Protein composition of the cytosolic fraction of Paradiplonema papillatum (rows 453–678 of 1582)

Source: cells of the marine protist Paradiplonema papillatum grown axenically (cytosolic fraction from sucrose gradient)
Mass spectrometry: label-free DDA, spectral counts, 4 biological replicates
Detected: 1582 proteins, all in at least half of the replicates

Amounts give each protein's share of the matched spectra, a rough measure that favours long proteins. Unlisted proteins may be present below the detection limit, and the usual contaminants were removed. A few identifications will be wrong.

rank	gene_or_accession	protein	amount (%)	seen_in
453	DIPPA_02990.mRNA.1	Thioredoxin H-type	0.066	4/4
454	DIPPA_21800.mRNA.1	40S ribosomal protein S6	0.066	4/4
455	DIPPA_03368.mRNA.1		0.066	4/4
456	DIPPA_31418.mRNA.1	Peptidyl-prolyl cis-trans isomerase	0.065	4/4
457	DIPPA_16542.mRNA.1	Activator of 90 kDa heat shock protein ATPase homolog	0.065	4/4
458	DIPPA_07979.mRNA.1		0.065	4/4
459	DIPPA_07144.mRNA.1	Dapdiamide synthesis protein DdaC	0.065	4/4
460	DIPPA_23936.mRNA.1	60S ribosomal protein L38	0.065	4/4
461	DIPPA_19139.mRNA.1	Twinfilin	0.065	4/4
462	DIPPA_21729.mRNA.1	Cytochrome c	0.065	4/4
463	DIPPA_17844.mRNA.1	CTP synthase	0.065	4/4
464	DIPPA_08623.mRNA.1	Probable protein phosphatase 2C 5	0.065	4/4
465	DIPPA_23876.mRNA.1	hypothetical protein	0.065	4/4
466	DIPPA_05570.mRNA.1	Superoxide dismutase	0.065	4/4
467	DIPPA_09249.mRNA.1		0.063	4/4
468	DIPPA_06228.mRNA.1		0.063	4/4
469	DIPPA_18722.mRNA.1		0.063	4/4
470	DIPPA_10005.mRNA.1	hypothetical protein	0.063	4/4
471	DIPPA_34022.mRNA.1	hypothetical protein Tco025E_05491	0.063	4/4
472	DIPPA_24841.mRNA.1	40S ribosomal protein S19-1	0.063	4/4
473	DIPPA_04459.mRNA.1	hypothetical protein	0.063	4/4
474	DIPPA_12843.mRNA.1	RNA-binding protein BRN1	0.063	4/4
475	DIPPA_24826.mRNA.1	40S ribosomal protein S28-B	0.063	4/4
476	DIPPA_06616.mRNA.1		0.063	4/4
477	DIPPA_05791.mRNA.1	Coatomer subunit beta'	0.063	4/4
478	DIPPA_16372.mRNA.1	Glutathione S-transferase 4	0.063	4/4
479	DIPPA_23421.mRNA.1	Formate--tetrahydrofolate ligase	0.063	4/4
480	DIPPA_15406.mRNA.1	Eukaryotic translation initiation factor 3 subunit M	0.063	4/4
481	DIPPA_06286.mRNA.1		0.063	4/4
482	DIPPA_20604.mRNA.1	Polypyrimidine tract-binding protein homolog 3	0.063	4/4
483	DIPPA_04064.mRNA.1	UDP-glucose 6-dehydrogenase 5	0.061	4/4
484	DIPPA_04530.mRNA.1	Versicolorin reductase	0.061	4/4
485	DIPPA_12059.mRNA.1	Glutamine synthetase	0.061	4/4
486	DIPPA_18304.mRNA.1	Proteasome subunit alpha type-1	0.061	4/4
487	DIPPA_17914.mRNA.1	Glyoxysomal fatty acid beta-oxidation multifunctional protein MFP-a	0.061	4/4
488	DIPPA_02870.mRNA.1	2-iminobutanoate/2-iminopropanoate deaminase	0.061	4/4
489	DIPPA_24589.mRNA.1	40S ribosomal protein S27	0.061	4/4
490	DIPPA_22292.mRNA.1	Protein disulfide-isomerase like 2-1	0.061	4/4
491	DIPPA_14988.mRNA.1	hypothetical protein	0.061	4/4
492	DIPPA_18299.mRNA.1	hypothetical protein	0.061	4/4
493	DIPPA_06130.mRNA.1	Glyoxylase B2	0.061	4/4
494	DIPPA_13695.mRNA.1	RNA-binding protein sym-2	0.059	4/4
495	DIPPA_08220.mRNA.1	hypothetical protein	0.059	4/4
496	DIPPA_10404.mRNA.1	Uridine 5'-monophosphate synthase	0.059	4/4
497	DIPPA_01482.mRNA.1	Lactoylglutathione lyase	0.059	4/4
498	DIPPA_22510.mRNA.1	Eukaryotic translation initiation factor 3 subunit F	0.059	4/4
499	DIPPA_32345.mRNA.1		0.059	4/4
500	DIPPA_05951.mRNA.1	40S ribosomal protein SA	0.059	4/4
501	DIPPA_20171.mRNA.1	hypothetical protein	0.059	4/4
502	DIPPA_14778.mRNA.1	Catalase-peroxidase 1	0.059	4/4
503	DIPPA_31065.mRNA.1	Aldose reductase A	0.059	4/4
504	DIPPA_19068.mRNA.1	Proteasome subunit alpha type-4	0.059	4/4
505	DIPPA_33220.mRNA.1	hypothetical protein	0.059	4/4
506	DIPPA_06996.mRNA.1	hypothetical protein	0.059	4/4
507	DIPPA_70019.mRNA.1	hypothetical conserved protein	0.059	4/4
508	DIPPA_19946.mRNA.1	Probable glutaryl-CoA dehydrogenase mitochondrial	0.059	4/4
509	DIPPA_34833.mRNA.1	Probable methylmalonyl-CoA mutase mitochondrial	0.059	4/4
510	DIPPA_35940.mRNA.1	Polyadenylate-binding protein-interacting protein 8	0.059	4/4
511	DIPPA_20479.mRNA.1	Choline O-acetyltransferase	0.059	3/4
512	DIPPA_19967.mRNA.1	hypothetical protein	0.057	4/4
513	DIPPA_26607.mRNA.1	Malate dehydrogenase glyoxysomal	0.057	4/4
514	DIPPA_02819.mRNA.1	hypothetical protein	0.057	4/4
515	DIPPA_58675.mRNA.1	Cystathionine beta-synthase	0.057	4/4
516	DIPPA_01286.mRNA.1		0.057	4/4
517	DIPPA_17499.mRNA.1	3-oxoacyl-[acyl-carrier-protein] reductase FabG	0.057	4/4
518	DIPPA_11499.mRNA.1	Phospho-2-dehydro-3-deoxyheptonate aldolase Phe-sensitive	0.057	4/4
519	DIPPA_08210.mRNA.1	conserved hypothetical protein	0.057	4/4
520	DIPPA_11424.mRNA.1	Cystatin-A2	0.057	4/4
521	DIPPA_20594.mRNA.1	Phenylalanine--tRNA ligase alpha subunit cytoplasmic	0.057	4/4
522	DIPPA_05844.mRNA.1		0.057	4/4
523	DIPPA_22099.mRNA.1	Coatomer subunit delta-1	0.056	4/4
524	DIPPA_31647.mRNA.1	Phosphoribosylamine--glycine ligase	0.056	4/4
525	DIPPA_14424.mRNA.1	Serine-threonine kinase receptor-associated protein	0.056	4/4
526	DIPPA_19911.mRNA.1	Phenylalanine--tRNA ligase beta subunit	0.056	4/4
527	DIPPA_16879.mRNA.1	Proteasome subunit beta type-1	0.056	4/4
528	DIPPA_27140.mRNA.1	Probable vacuolar protease A	0.056	4/4
529	DIPPA_02902.mRNA.1		0.056	4/4
530	DIPPA_29860.mRNA.1	Protein phosphatase 2C	0.056	4/4
531	DIPPA_29209.mRNA.1	Electron transfer flavoprotein subunit beta	0.055	4/4
532	DIPPA_09647.mRNA.1	60S ribosomal protein L28	0.055	4/4
533	DIPPA_15416.mRNA.1		0.055	4/4
534	TR81665__c0_g1_i1__m.16197	#MITO 0 #PFAM 2 x PF00076.17 RRM_1 RNA recognition motif. (a.k.a. RRM, RBD, or RNP domain)	0.055	4/4
535	DIPPA_21605.mRNA.1	Glutathione S-transferase	0.055	4/4
536	DIPPA_01137.mRNA.1	Protein elav	0.055	4/4
537	DIPPA_26194.mRNA.1	Tripeptidyl-peptidase sed3	0.054	4/4
538	DIPPA_24980.mRNA.1		0.054	4/4
539	DIPPA_17801.mRNA.1	hypothetical protein	0.054	4/4
540	DIPPA_02875.mRNA.1		0.054	4/4
541	DIPPA_34501.mRNA.1	Proteasome subunit beta type-5	0.054	4/4
542	DIPPA_07733.mRNA.1	Serine/threonine-protein phosphatase alpha-2 isoform	0.052	4/4
543	DIPPA_23817.mRNA.1	p25-alpha putative	0.052	4/4
544	DIPPA_01194.mRNA.1	Prolyl endopeptidase	0.052	4/4
545	DIPPA_08156.mRNA.1		0.052	4/4
546	DIPPA_10177.mRNA.1		0.052	4/4
547	DIPPA_14229.mRNA.1	26S proteasome non-ATPase regulatory subunit 2 homolog A	0.052	4/4
548	DIPPA_31376.mRNA.1	hypothetical protein	0.052	4/4
549	DIPPA_14427.mRNA.1	UPF0585 protein CG18661	0.052	4/4
550	DIPPA_31379.mRNA.1	Glutathione S-transferase 1	0.052	4/4
551	DIPPA_12572.mRNA.1	Thioredoxin-1	0.052	4/4
552	DIPPA_00606.mRNA.1	hypothetical protein DQ04_01031100	0.052	4/4
553	DIPPA_02869.mRNA.1	Ribonucleoside-diphosphate reductase large subunit	0.052	4/4
554	DIPPA_05869.mRNA.1	60S ribosomal protein L22	0.052	4/4
555	DIPPA_30776.mRNA.1	Calcium-binding protein NCSA	0.052	4/4
556	DIPPA_28437.mRNA.1	Metacaspase-1	0.052	4/4
557	DIPPA_05588.mRNA.1	Eukaryotic translation initiation factor 2 subunit beta	0.052	4/4
558	DIPPA_31488.mRNA.1	60S ribosomal protein L22	0.052	4/4
559	DIPPA_34761.mRNA.1	hypothetical protein	0.052	4/4
560	DIPPA_25906.mRNA.1	Protein P18 mitochondrial	0.052	4/4
561	DIPPA_00043.mRNA.1	Probable secretory pathway GDP dissociation inhibitor 1	0.05	4/4
562	DIPPA_27993.mRNA.1	Triphosphate tunel metalloenzyme 3	0.05	4/4
563	DIPPA_35941.mRNA.1	Cytidylate kinase	0.05	4/4
564	DIPPA_18015.mRNA.1	Uncharacterized protein MT3508	0.05	4/4
565	DIPPA_08621.mRNA.1	N-terminal acetyltransferase A complex subunit nat1	0.05	4/4
566	DIPPA_02596.mRNA.1		0.05	4/4
567	DIPPA_11999.mRNA.1	Multiprotein-bridging factor 1b	0.05	4/4
568	DIPPA_02880.mRNA.1		0.05	4/4
569	DIPPA_14774.mRNA.1		0.05	4/4
570	DIPPA_16347.mRNA.1	26S proteasome non-ATPase regulatory subunit 1 homolog B	0.05	4/4
571	DIPPA_35068.mRNA.1	26S proteasome non-ATPase regulatory subunit 4 homolog	0.05	4/4
572	DIPPA_18478.mRNA.1		0.05	4/4
573	DIPPA_22545.mRNA.1	hypothetical protein	0.05	4/4
574	DIPPA_07360.mRNA.1	26S protease regulatory subunit 4 homolog	0.05	4/4
575	DIPPA_06212.mRNA.1	Protein elav	0.05	4/4
576	TR73504__c1_g1_i1__m.13508	#MITO 1 HMMTOP #PFAM - #BLASTP_UNIREF90 0.0 Putative uncharacterized protein	0.05	4/4
577	DIPPA_01855.mRNA.1	Phosphoenolpyruvate carboxykinase	0.05	4/4
578	DIPPA_11049.mRNA.1		0.05	4/4
579	DIPPA_22175.mRNA.1	Mitogen-activated protein kinase kinase kinase A	0.05	4/4
580	DIPPA_21400.mRNA.1	Acetyl-CoA acetyltransferase	0.048	4/4
581	DIPPA_10992.mRNA.1		0.048	4/4
582	DIPPA_11231.mRNA.1	Splicing factor U2af small subunit B	0.048	4/4
583	DIPPA_32965.mRNA.1	Polyadenylate-binding protein 2	0.048	4/4
584	DIPPA_23053.mRNA.1	Putative serine/threonine-protein kinase A	0.048	4/4
585	DIPPA_12853.mRNA.1	60S ribosomal protein L6	0.048	4/4
586	DIPPA_02558.mRNA.1	Eukaryotic translation initiation factor 4E	0.048	4/4
587	DIPPA_15073.mRNA.1		0.048	4/4
588	DIPPA_09318.mRNA.1	DNA ligase	0.048	4/4
589	DIPPA_28098.mRNA.1	dUTP diphosphatase	0.048	4/4
590	DIPPA_01472.mRNA.1		0.048	4/4
591	DIPPA_29524.mRNA.1	Thiamine biosynthesis multifunctional protein ThiED	0.048	4/4
592	DIPPA_00719.mRNA.1	hypothetical protein	0.048	4/4
593	DIPPA_35792.mRNA.1	Protein sum2	0.048	4/4
594	DIPPA_21388.mRNA.1	NAD-dependent malic enzyme	0.048	4/4
595	DIPPA_01572.mRNA.1	Mitochondrial phosphate carrier protein	0.048	4/4
596	DIPPA_21851.mRNA.1	Propionyl-CoA carboxylase alpha chain mitochondrial	0.046	4/4
597	DIPPA_03786.mRNA.1	Serine hydroxymethyltransferase 2	0.046	4/4
598	DIPPA_31673.mRNA.1		0.046	4/4
599	DIPPA_09482.mRNA.1	60S ribosomal protein L35a	0.046	4/4
600	DIPPA_34975.mRNA.1	Disulfide-bond oxidoreductase YghU	0.046	4/4
601	DIPPA_23281.mRNA.1	Cold shock domain-containing protein 4	0.046	4/4
602	DIPPA_51768.mRNA.1	Uncharacterized protein	0.046	4/4
603	DIPPA_11149.mRNA.1	Eukaryotic translation initiation factor 3 subunit K	0.046	4/4
604	DIPPA_07860.mRNA.1	Succinyl-CoA ligase subunit alpha-1 mitochondrial	0.046	4/4
605	DIPPA_13285.mRNA.1	hypothetical protein	0.046	4/4
606	DIPPA_27768.mRNA.1	conserved Plasmodium protein unknown function	0.046	4/4
607	DIPPA_21444.mRNA.1	hypothetical protein	0.046	4/4
608	DIPPA_31120.mRNA.1	Casein kinase II subunit alpha	0.046	4/4
609	DIPPA_01113.mRNA.1	NAD-dependent epimerase/dehydratase family protein	0.046	4/4
610	DIPPA_01907.mRNA.1		0.046	4/4
611	DIPPA_11165.mRNA.1	Protein disulfide-isomerase-like protein EhSep2	0.046	4/4
612	DIPPA_06165.mRNA.1	Putative proline--tRNA ligase C19C7.06	0.046	4/4
613	DIPPA_04884.mRNA.1		0.046	4/4
614	DIPPA_20614.mRNA.1		0.046	4/4
615	DIPPA_08748.mRNA.1	Endo-1 4-beta-xylanase B	0.046	4/4
616	DIPPA_08774.mRNA.1	Kynurenine 3-monooxygenase	0.046	4/4
617	DIPPA_03059.mRNA.1		0.046	4/4
618	DIPPA_00024.mRNA.1		0.044	4/4
619	DIPPA_14339.mRNA.1	Cold shock protein 1	0.044	4/4
620	DIPPA_18207.mRNA.1	Branched-chain-amino-acid aminotransferase	0.044	4/4
621	DIPPA_19890.mRNA.1	hypothetical protein	0.044	4/4
622	DIPPA_06227.mRNA.1		0.044	4/4
623	DIPPA_16423.mRNA.1	Thioredoxin reductase SEP1	0.044	4/4
624	DIPPA_22282.mRNA.1		0.044	4/4
625	DIPPA_03370.mRNA.1	Glutathione reductase chloroplastic/mitochondrial	0.044	4/4
626	DIPPA_32492.mRNA.1	E3 ubiquitin ligase complex SCF subunit scon-3	0.044	4/4
627	DIPPA_07782.mRNA.1		0.044	4/4
628	DIPPA_24131.mRNA.1	Inactive glutathione S-transferase D3	0.044	4/4
629	DIPPA_17558.mRNA.1	Serine carboxypeptidase-like 40	0.044	4/4
630	DIPPA_33179.mRNA.1	hypothetical protein	0.044	4/4
631	DIPPA_18343.mRNA.1	Probable aminomethyltransferase mitochondrial	0.044	3/4
632	DIPPA_15967.mRNA.1	Probable succinyl-CoA:3-ketoacid coenzyme A transferase mitochondrial	0.043	4/4
633	DIPPA_31927.mRNA.1	hypothetical protein	0.043	4/4
634	DIPPA_02567.mRNA.1	60S ribosomal protein L26-2	0.043	4/4
635	DIPPA_18760.mRNA.1	hypothetical protein	0.043	4/4
636	DIPPA_13773.mRNA.1	10 kDa chaperonin	0.043	4/4
637	DIPPA_10326.mRNA.1		0.043	4/4
638	DIPPA_29966.mRNA.1		0.043	4/4
639	DIPPA_00924.mRNA.1		0.042	3/4
640	DIPPA_15225.mRNA.1	Elongation factor G mitochondrial	0.042	3/4
641	DIPPA_70020.mRNA.1	uS10 - 40S ribosomal protein S20	0.042	4/4
642	DIPPA_09112.mRNA.1	26S proteasome non-ATPase regulatory subunit 13 homolog A	0.042	4/4
643	DIPPA_20816.mRNA.1	Probable protein phosphatase 2C T23F11.1	0.042	4/4
644	DIPPA_35657.mRNA.1	ATP-dependent RNA helicase FAL1	0.042	4/4
645	DIPPA_27690.mRNA.1	Serine carboxypeptidase-like 21	0.042	4/4
646	DIPPA_11401.mRNA.1	Cystatin-A2	0.041	4/4
647	DIPPA_06565.mRNA.2		0.041	4/4
648	DIPPA_04233.mRNA.1	FK506-binding protein 5	0.041	4/4
649	DIPPA_31499.mRNA.1	Calcineurin subunit A	0.041	4/4
650	DIPPA_16114.mRNA.1	Sex-lethal homolog	0.041	4/4
651	DIPPA_21241.mRNA.1	NADP-dependent alcohol dehydrogenase C 1	0.041	4/4
652	DIPPA_05873.mRNA.1		0.041	4/4
653	DIPPA_12990.mRNA.1	Chaperone protein dnaJ 2	0.041	4/4
654	DIPPA_22055.mRNA.1	Regulator of nonsense transcripts 1 homolog	0.041	4/4
655	DIPPA_18115.mRNA.1	60S ribosomal protein L8-1	0.041	4/4
656	DIPPA_26062.mRNA.1	13 kDa ribonucleoprotein-associated protein	0.041	4/4
657	TR37554__c2_g1_i1__m.4638	#MITO 0 #PFAM PF04417.7 DUF501 Protein of unknown function (DUF501) #BLASTP_UNIREF90 -	0.041	4/4
658	DIPPA_02447.mRNA.1	Coatomer subunit beta-2	0.041	4/4
659	DIPPA_15033.mRNA.1	GMP synthase	0.041	4/4
660	DIPPA_17141.mRNA.1	hypothetical protein	0.041	4/4
661	DIPPA_08737.mRNA.1	Eukaryotic translation initiation factor 3 subunit D-1	0.041	4/4
662	DIPPA_04466.mRNA.1	hypothetical protein	0.041	4/4
663	TR68999__c2_g3_i3__m.12033	#MITO 4 Predotar,TargetP,Mitoprot,HMMTOP #PFAM PF00012.15 HSP70 Hsp70 protein	0.041	4/4
664	DIPPA_01639.mRNA.1	Protein wos2	0.041	4/4
665	DIPPA_08341.mRNA.1	Ubiquinol-cytochrome-c reductase complex core protein 2 mitochondrial	0.041	4/4
666	DIPPA_04517.mRNA.1	Aromatic amino acid aminotransferase DDB_G0287711	0.041	4/4
667	DIPPA_19701.mRNA.1	hypothetical protein	0.041	4/4
668	DIPPA_09499.mRNA.1	hypothetical protein DQ04_02681100	0.039	4/4
669	DIPPA_15563.mRNA.1	hypothetical protein	0.039	4/4
670	DIPPA_08223.mRNA.1	hypothetical protein	0.039	4/4
671	DIPPA_03380.mRNA.1	Peptidyl-prolyl cis-trans isomerase FKBP12	0.039	4/4
672	DIPPA_27945.mRNA.1	DNA-binding protein HEXBP	0.039	4/4
673	DIPPA_27239.mRNA.1	Centromere/microtubule-binding protein cbf5	0.039	4/4
674	DIPPA_08781.mRNA.1	Kinesin heavy chain	0.039	4/4
675	DIPPA_06855.mRNA.1	ATPase ASNA1 homolog	0.039	4/4
676	DIPPA_24150.mRNA.1	hypothetical protein	0.039	4/4
677	DIPPA_21767.mRNA.1	L-lactate dehydrogenase	0.039	4/4
678	DIPPA_05541.mRNA.1	Peroxiredoxin 1	0.039	4/4